## LOC420374 – Uncharacterized protein in Gallus gallus [A0A1D5PYD2]

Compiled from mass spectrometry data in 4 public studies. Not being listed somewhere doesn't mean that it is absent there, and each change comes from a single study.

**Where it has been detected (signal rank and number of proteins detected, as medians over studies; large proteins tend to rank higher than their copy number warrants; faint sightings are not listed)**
* DT40 cells  #1600 of 5100 (2 studies, 1100 to 2200)
* liver  #3200 of 5300 (1 study)
* midbrain  #3600 of 5800 (1 study)

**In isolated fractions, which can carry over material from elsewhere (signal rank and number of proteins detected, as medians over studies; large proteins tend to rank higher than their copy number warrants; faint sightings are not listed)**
* DT40 cells, chromatin  #1300 of 5700 (1 study)